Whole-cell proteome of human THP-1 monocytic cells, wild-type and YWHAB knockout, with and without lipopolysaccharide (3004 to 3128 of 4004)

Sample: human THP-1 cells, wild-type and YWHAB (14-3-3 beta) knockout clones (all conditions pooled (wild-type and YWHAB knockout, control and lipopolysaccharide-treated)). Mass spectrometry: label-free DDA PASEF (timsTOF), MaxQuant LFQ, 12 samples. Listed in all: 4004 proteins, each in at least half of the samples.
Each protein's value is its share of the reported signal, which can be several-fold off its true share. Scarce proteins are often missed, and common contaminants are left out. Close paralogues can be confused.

{"rank": 3004, "gene": "GOLGB1", "protein_name": "Golgin subfamily B member 1", "share (ppm)": 36, "seen_in": "12/12"}
{"rank": 3005, "gene": "NMI", "protein_name": "N-myc-interactor", "share (ppm)": 36, "seen_in": "11/12"}
{"rank": 3006, "gene": "GAK", "protein_name": "Cyclin-G-associated kinase", "share (ppm)": 36, "seen_in": "11/12"}
{"rank": 3007, "gene": "ATL2", "protein_name": "Atlastin-2", "share (ppm)": 36, "seen_in": "12/12"}
{"rank": 3008, "gene": "PELO", "protein_name": "Protein pelota homolog", "share (ppm)": 36, "seen_in": "11/12"}
{"rank": 3009, "gene": "EPB41", "protein_name": "Protein 4.1", "share (ppm)": 36, "seen_in": "12/12"}
{"rank": 3010, "gene": "SPTLC2", "protein_name": "Serine palmitoyltransferase 2", "share (ppm)": 36, "seen_in": "11/12"}
{"rank": 3011, "gene": "CASP2", "protein_name": "Caspase-2", "share (ppm)": 36, "seen_in": "12/12"}
{"rank": 3012, "gene": "GTF3C3", "protein_name": "General transcription factor 3C polypeptide 3", "share (ppm)": 36, "seen_in": "12/12"}
{"rank": 3013, "gene": "DPF2", "protein_name": "Zinc finger protein ubi-d4", "share (ppm)": 36, "seen_in": "12/12"}
{"rank": 3014, "gene": "RAB31", "protein_name": "Ras-related protein Rab-31", "share (ppm)": 36, "seen_in": "12/12"}
{"rank": 3015, "gene": "RET", "protein_name": "Proto-oncogene tyrosine-protein kinase receptor Ret", "share (ppm)": 36, "seen_in": "12/12"}
{"rank": 3016, "gene": "THYN1", "protein_name": "Thymocyte nuclear protein 1", "share (ppm)": 36, "seen_in": "12/12"}
{"rank": 3017, "gene": "ZCCHC3", "protein_name": "Zinc finger CCHC domain-containing protein 3", "share (ppm)": 36, "seen_in": "11/12"}
{"rank": 3018, "gene": "DUSP23", "protein_name": "Dual specificity protein phosphatase 23", "share (ppm)": 36, "seen_in": "11/12"}
{"rank": 3019, "gene": "ALKBH5", "protein_name": "RNA demethylase ALKBH5", "share (ppm)": 36, "seen_in": "11/12"}
{"rank": 3020, "gene": "MTMR14", "protein_name": "Phosphatidylinositol-3,5-bisphosphate 3-phosphatase MTMR14", "share (ppm)": 36, "seen_in": "12/12"}
{"rank": 3021, "gene": "NSRP1", "protein_name": "Nuclear speckle splicing regulatory protein 1", "share (ppm)": 36, "seen_in": "12/12"}
{"rank": 3022, "gene": "LSM14A", "protein_name": "Protein LSM14 homolog A", "share (ppm)": 36, "seen_in": "12/12"}
{"rank": 3023, "gene": "MTM1", "protein_name": "Myotubularin", "share (ppm)": 36, "seen_in": "12/12"}
{"rank": 3024, "gene": "MRPL30", "protein_name": "Large ribosomal subunit protein uL30m", "share (ppm)": 36, "seen_in": "12/12"}
{"rank": 3025, "gene": "WDR46", "protein_name": "WD repeat-containing protein 46", "share (ppm)": 36, "seen_in": "12/12"}
{"rank": 3026, "gene": "CKS2", "protein_name": "Cyclin-dependent kinases regulatory subunit 2", "share (ppm)": 36, "seen_in": "11/12"}
{"rank": 3027, "gene": "MIPEP", "protein_name": "Mitochondrial intermediate peptidase", "share (ppm)": 36, "seen_in": "12/12"}
{"rank": 3028, "gene": "MRPS6", "protein_name": "Small ribosomal subunit protein bS6m", "share (ppm)": 36, "seen_in": "10/12"}
{"rank": 3029, "gene": "TRIM21", "protein_name": "E3 ubiquitin-protein ligase TRIM21", "share (ppm)": 36, "seen_in": "12/12"}
{"rank": 3030, "gene": "ARID2", "protein_name": "AT-rich interactive domain-containing protein 2", "share (ppm)": 36, "seen_in": "12/12"}
{"rank": 3031, "gene": "SNRNP27", "protein_name": "U4/U6.U5 small nuclear ribonucleoprotein 27 kDa protein", "share (ppm)": 36, "seen_in": "9/12"}
{"rank": 3032, "gene": "TTC9C", "protein_name": "Tetratricopeptide repeat protein 9C", "share (ppm)": 36, "seen_in": "12/12"}
{"rank": 3033, "gene": "SKIC2", "protein_name": "Superkiller complex protein 2", "share (ppm)": 36, "seen_in": "12/12"}
{"rank": 3034, "gene": "BOD1L1", "protein_name": "Biorientation of chromosomes in cell division protein 1-like 1", "share (ppm)": 36, "seen_in": "11/12"}
{"rank": 3035, "gene": "UXS1", "protein_name": "UDP-glucuronic acid decarboxylase 1", "share (ppm)": 36, "seen_in": "12/12"}
{"rank": 3036, "gene": "KIF11", "protein_name": "Kinesin-like protein KIF11", "share (ppm)": 36, "seen_in": "12/12"}
{"rank": 3037, "gene": "GGA3", "protein_name": "ADP-ribosylation factor-binding protein GGA3", "share (ppm)": 36, "seen_in": "12/12"}
{"rank": 3038, "gene": "RPS6KA3", "protein_name": "Ribosomal protein S6 kinase alpha-3", "share (ppm)": 36, "seen_in": "11/12"}
{"rank": 3039, "gene": "DCAF8", "protein_name": "DDB1- and CUL4-associated factor 8", "share (ppm)": 36, "seen_in": "12/12"}
{"rank": 3040, "gene": "APOE", "protein_name": "Apolipoprotein E", "share (ppm)": 35, "seen_in": "8/12"}
{"rank": 3041, "gene": "ACSF2", "protein_name": "Medium-chain acyl-CoA ligase ACSF2, mitochondrial", "share (ppm)": 35, "seen_in": "11/12"}
{"rank": 3042, "gene": "RDH11", "protein_name": "Retinol dehydrogenase 11", "share (ppm)": 35, "seen_in": "11/12"}
{"rank": 3043, "gene": "ERO1A", "protein_name": "ERO1-like protein alpha", "share (ppm)": 35, "seen_in": "12/12"}
{"rank": 3044, "gene": "ASF1B", "protein_name": "Histone chaperone ASF1B", "share (ppm)": 35, "seen_in": "11/12"}
{"rank": 3045, "gene": "ANAPC1", "protein_name": "Anaphase-promoting complex subunit 1", "share (ppm)": 35, "seen_in": "12/12"}
{"rank": 3046, "gene": "PTCD3", "protein_name": "Small ribosomal subunit protein mS39", "share (ppm)": 35, "seen_in": "12/12"}
{"rank": 3047, "gene": "CPQ", "protein_name": "Carboxypeptidase Q", "share (ppm)": 35, "seen_in": "10/12"}
{"rank": 3048, "gene": "CHCHD4", "protein_name": "Mitochondrial intermembrane space import and assembly protein 40", "share (ppm)": 35, "seen_in": "10/12"}
{"rank": 3049, "gene": "ACADSB", "protein_name": "Short/branched chain specific acyl-CoA dehydrogenase, mitochondrial", "share (ppm)": 35, "seen_in": "10/12"}
{"rank": 3050, "gene": "GGA1", "protein_name": "ADP-ribosylation factor-binding protein GGA1", "share (ppm)": 35, "seen_in": "12/12"}
{"rank": 3051, "gene": "STAG2", "protein_name": "Cohesin subunit SA-2", "share (ppm)": 35, "seen_in": "12/12"}
{"rank": 3052, "gene": "SLK", "protein_name": "STE20-like serine/threonine-protein kinase", "share (ppm)": 35, "seen_in": "12/12"}
{"rank": 3053, "gene": "POGLUT2", "protein_name": "Protein O-glucosyltransferase 2", "share (ppm)": 35, "seen_in": "11/12"}
{"rank": 3054, "gene": "BICD2", "protein_name": "Protein bicaudal D homolog 2", "share (ppm)": 35, "seen_in": "11/12"}
{"rank": 3055, "gene": "BRI3BP", "protein_name": "BRI3-binding protein", "share (ppm)": 35, "seen_in": "12/12"}
{"rank": 3056, "gene": "POLR2J/POLR2J3/POLR2J2", "protein_name": "DNA-directed RNA polymerase II subunit RPB11-a", "share (ppm)": 35, "seen_in": "12/12"}
{"rank": 3057, "gene": "MKLN1", "protein_name": "Muskelin", "share (ppm)": 35, "seen_in": "12/12"}
{"rank": 3058, "gene": "WAPL", "protein_name": "Wings apart-like protein homolog", "share (ppm)": 35, "seen_in": "12/12"}
{"rank": 3059, "gene": "GMIP", "protein_name": "GEM-interacting protein", "share (ppm)": 35, "seen_in": "11/12"}
{"rank": 3060, "gene": "FHOD1", "protein_name": "FH1/FH2 domain-containing protein 1", "share (ppm)": 35, "seen_in": "10/12"}
{"rank": 3061, "gene": "ARRB1", "protein_name": "Beta-arrestin-1", "share (ppm)": 35, "seen_in": "11/12"}
{"rank": 3062, "gene": "TTYH3", "protein_name": "Protein tweety homolog 3", "share (ppm)": 35, "seen_in": "12/12"}
{"rank": 3063, "gene": "SMARCAD1", "protein_name": "SWI/SNF-related matrix-associated actin-dependent regulator of chromatin subfamily A containing DEAD/H box 1", "share (ppm)": 35, "seen_in": "12/12"}
{"rank": 3064, "gene": "ATAD2", "protein_name": "ATPase family AAA domain-containing protein 2", "share (ppm)": 35, "seen_in": "12/12"}
{"rank": 3065, "gene": "GOPC", "protein_name": "Golgi-associated PDZ and coiled-coil motif-containing protein", "share (ppm)": 35, "seen_in": "12/12"}
{"rank": 3066, "gene": "MRRF", "protein_name": "Ribosome-recycling factor, mitochondrial", "share (ppm)": 35, "seen_in": "11/12"}
{"rank": 3067, "gene": "PURB", "protein_name": "Transcriptional regulator protein Pur-beta", "share (ppm)": 35, "seen_in": "12/12"}
{"rank": 3068, "gene": "HEATR3", "protein_name": "HEAT repeat-containing protein 3", "share (ppm)": 35, "seen_in": "11/12"}
{"rank": 3069, "gene": "TAF9/TAF9B", "protein_name": "Transcription initiation factor TFIID subunit 9", "share (ppm)": 35, "seen_in": "10/12"}
{"rank": 3070, "gene": "CYB5A", "protein_name": "Cytochrome b5", "share (ppm)": 35, "seen_in": "9/12"}
{"rank": 3071, "gene": "VWA8", "protein_name": "von Willebrand factor A domain-containing protein 8", "share (ppm)": 35, "seen_in": "12/12"}
{"rank": 3072, "gene": "TAF4", "protein_name": "Transcription initiation factor TFIID subunit 4", "share (ppm)": 35, "seen_in": "12/12"}
{"rank": 3073, "gene": "RABGGTB", "protein_name": "Geranylgeranyl transferase type-2 subunit beta", "share (ppm)": 35, "seen_in": "12/12"}
{"rank": 3074, "gene": "STAT5B/STAT5A", "protein_name": "Signal transducer and activator of transcription 5B", "share (ppm)": 35, "seen_in": "12/12"}
{"rank": 3075, "gene": "BTAF1", "protein_name": "TATA-binding protein-associated factor 172", "share (ppm)": 35, "seen_in": "12/12"}
{"rank": 3076, "gene": "GPN1", "protein_name": "GPN-loop GTPase 1", "share (ppm)": 35, "seen_in": "10/12"}
{"rank": 3077, "gene": "ASCC1", "protein_name": "Activating signal cointegrator 1 complex subunit 1", "share (ppm)": 35, "seen_in": "12/12"}
{"rank": 3078, "gene": "MRPL21", "protein_name": "Large ribosomal subunit protein bL21m", "share (ppm)": 35, "seen_in": "12/12"}
{"rank": 3079, "gene": "FANCD2", "protein_name": "Fanconi anemia group D2 protein", "share (ppm)": 35, "seen_in": "12/12"}
{"rank": 3080, "gene": "ZRANB2", "protein_name": "Zinc finger Ran-binding domain-containing protein 2", "share (ppm)": 35, "seen_in": "12/12"}
{"rank": 3081, "gene": "GHDC", "protein_name": "GH3 domain-containing protein", "share (ppm)": 35, "seen_in": "11/12"}
{"rank": 3082, "gene": "C1orf52", "protein_name": "UPF0690 protein C1orf52", "share (ppm)": 35, "seen_in": "11/12"}
{"rank": 3083, "gene": "CHMP2A", "protein_name": "Charged multivesicular body protein 2a", "share (ppm)": 35, "seen_in": "12/12"}
{"rank": 3084, "gene": "TENT5A", "protein_name": "Terminal nucleotidyltransferase 5A", "share (ppm)": 34, "seen_in": "8/12"}
{"rank": 3085, "gene": "ARL2", "protein_name": "ADP-ribosylation factor-like protein 2", "share (ppm)": 34, "seen_in": "10/12"}
{"rank": 3086, "gene": "CSTF2T", "protein_name": "Cleavage stimulation factor subunit 2 tau variant", "share (ppm)": 34, "seen_in": "12/12"}
{"rank": 3087, "gene": "TKFC", "protein_name": "Triokinase/FMN cyclase", "share (ppm)": 34, "seen_in": "12/12"}
{"rank": 3088, "gene": "PPIP5K2", "protein_name": "Inositol hexakisphosphate and diphosphoinositol-pentakisphosphate kinase 2", "share (ppm)": 34, "seen_in": "12/12"}
{"rank": 3089, "gene": "KIAA0930", "protein_name": "Uncharacterized protein KIAA0930", "share (ppm)": 34, "seen_in": "10/12"}
{"rank": 3090, "gene": "SCYL1", "protein_name": "N-terminal kinase-like protein", "share (ppm)": 34, "seen_in": "12/12"}
{"rank": 3091, "gene": "POP1", "protein_name": "Ribonucleases P/MRP protein subunit POP1", "share (ppm)": 34, "seen_in": "12/12"}
{"rank": 3092, "gene": "C9orf78", "protein_name": "Splicing factor C9orf78", "share (ppm)": 34, "seen_in": "12/12"}
{"rank": 3093, "gene": "FAM114A2", "protein_name": "Protein FAM114A2", "share (ppm)": 34, "seen_in": "12/12"}
{"rank": 3094, "gene": "ACTR5", "protein_name": "Actin-related protein 5", "share (ppm)": 34, "seen_in": "12/12"}
{"rank": 3095, "gene": "USP19", "protein_name": "Ubiquitin carboxyl-terminal hydrolase 19", "share (ppm)": 34, "seen_in": "12/12"}
{"rank": 3096, "gene": "STK24", "protein_name": "Serine/threonine-protein kinase 24", "share (ppm)": 34, "seen_in": "12/12"}
{"rank": 3097, "gene": "TRAF3IP3", "protein_name": "TRAF3-interacting JNK-activating modulator", "share (ppm)": 34, "seen_in": "11/12"}
{"rank": 3098, "gene": "SLC44A1", "protein_name": "Choline transporter-like protein 1", "share (ppm)": 34, "seen_in": "12/12"}
{"rank": 3099, "gene": "HTATIP2", "protein_name": "Protein HTATIP2", "share (ppm)": 34, "seen_in": "10/12"}
{"rank": 3100, "gene": "GALM", "protein_name": "Galactose mutarotase", "share (ppm)": 34, "seen_in": "11/12"}
{"rank": 3101, "gene": "RRP8", "protein_name": "Ribosomal RNA-processing protein 8", "share (ppm)": 34, "seen_in": "12/12"}
{"rank": 3102, "gene": "LANCL2", "protein_name": "LanC-like protein 2", "share (ppm)": 34, "seen_in": "12/12"}
{"rank": 3103, "gene": "CEBPE", "protein_name": "CCAAT/enhancer-binding protein epsilon", "share (ppm)": 34, "seen_in": "11/12"}
{"rank": 3104, "gene": "MRPL9", "protein_name": "Large ribosomal subunit protein bL9m", "share (ppm)": 34, "seen_in": "12/12"}
{"rank": 3105, "gene": "SBNO1", "protein_name": "Protein strawberry notch homolog 1", "share (ppm)": 34, "seen_in": "12/12"}
{"rank": 3106, "gene": "ATAD3B", "protein_name": "ATPase family AAA domain-containing protein 3B", "share (ppm)": 34, "seen_in": "10/12"}
{"rank": 3107, "gene": "EXOC4", "protein_name": "Exocyst complex component 4", "share (ppm)": 34, "seen_in": "12/12"}
{"rank": 3108, "gene": "BLM", "protein_name": "RecQ-like DNA helicase BLM", "share (ppm)": 34, "seen_in": "12/12"}
{"rank": 3109, "gene": "F8A1", "protein_name": "40-kDa huntingtin-associated protein", "share (ppm)": 34, "seen_in": "12/12"}
{"rank": 3110, "gene": "POLR2L", "protein_name": "DNA-directed RNA polymerases I, II, and III subunit RPABC5", "share (ppm)": 34, "seen_in": "11/12"}
{"rank": 3111, "gene": "ATP6V1F", "protein_name": "V-type proton ATPase subunit F", "share (ppm)": 34, "seen_in": "11/12"}
{"rank": 3112, "gene": "APIP", "protein_name": "Methylthioribulose-1-phosphate dehydratase", "share (ppm)": 34, "seen_in": "10/12"}
{"rank": 3113, "gene": "RLF", "protein_name": "Zinc finger protein Rlf", "share (ppm)": 34, "seen_in": "12/12"}
{"rank": 3114, "gene": "TBC1D24", "protein_name": "TBC1 domain family member 24", "share (ppm)": 34, "seen_in": "8/12"}
{"rank": 3115, "gene": "TFB2M", "protein_name": "Dimethyladenosine transferase 2, mitochondrial", "share (ppm)": 34, "seen_in": "12/12"}
{"rank": 3116, "gene": "TRMT5", "protein_name": "tRNA (guanine(37)-N(1))-methyltransferase", "share (ppm)": 34, "seen_in": "9/12"}
{"rank": 3117, "gene": "ESF1", "protein_name": "ESF1 homolog", "share (ppm)": 33, "seen_in": "12/12"}
{"rank": 3118, "gene": "RASGRP2", "protein_name": "RAS guanyl-releasing protein 2", "share (ppm)": 33, "seen_in": "12/12"}
{"rank": 3119, "gene": "DFFA", "protein_name": "DNA fragmentation factor subunit alpha", "share (ppm)": 33, "seen_in": "12/12"}
{"rank": 3120, "gene": "COPS9", "protein_name": "COP9 signalosome complex subunit 9", "share (ppm)": 33, "seen_in": "7/12"}
{"rank": 3121, "gene": "EXOC5", "protein_name": "Exocyst complex component 5", "share (ppm)": 33, "seen_in": "11/12"}
{"rank": 3122, "gene": "LAMC1", "protein_name": "Laminin subunit gamma-1", "share (ppm)": 33, "seen_in": "12/12"}
{"rank": 3123, "gene": "CRNKL1", "protein_name": "Crooked neck-like protein 1", "share (ppm)": 33, "seen_in": "12/12"}
{"rank": 3124, "gene": "CTR9", "protein_name": "RNA polymerase-associated protein CTR9 homolog", "share (ppm)": 33, "seen_in": "12/12"}
{"rank": 3125, "gene": "BLVRB", "protein_name": "Flavin reductase (NADPH)", "share (ppm)": 33, "seen_in": "9/12"}
{"rank": 3126, "gene": "CAPN7", "protein_name": "Calpain-7", "share (ppm)": 33, "seen_in": "11/12"}
{"rank": 3127, "gene": "DTD1", "protein_name": "D-aminoacyl-tRNA deacylase 1", "share (ppm)": 33, "seen_in": "10/12"}
{"rank": 3128, "gene": "COMMD8", "protein_name": "COMM domain-containing protein 8", "share (ppm)": 33, "seen_in": "8/12"}